Hydroxyglutaric acid

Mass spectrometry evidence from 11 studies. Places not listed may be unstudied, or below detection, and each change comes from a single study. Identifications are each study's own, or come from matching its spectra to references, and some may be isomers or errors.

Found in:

- blood serum (Bos taurus) | 1 study
- cultured cells (Cryptococcus neoformans) | 1 study
- blood serum (Homo sapiens) | 1 study
- prostate (Homo sapiens) | 1 study
- U2OS cells (Homo sapiens) | 1 study
- heart ventricle (Mus musculus) | 1 study
- blood serum (Mus musculus) | 1 study
- blood plasma (Mus musculus) | 1 study
- skeletal muscle (Mus musculus) | 1 study
- cultured cells (Toxoplasma gondii) | 1 study

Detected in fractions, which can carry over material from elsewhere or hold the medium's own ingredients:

- HEC-1-A cells, culture medium (Streptococcus pyogenes with Homo sapiens) | 1 study

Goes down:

- serum of female Apc Min/+ mice; 15% frankfurter diet vs chow control: 2.4× (n=9)
- Cryptococcus neoformans H99 cells grown in liquid culture; 20 mM phosphate vs low phosphate, both low-iron, 6 h: 1.8× (n=4)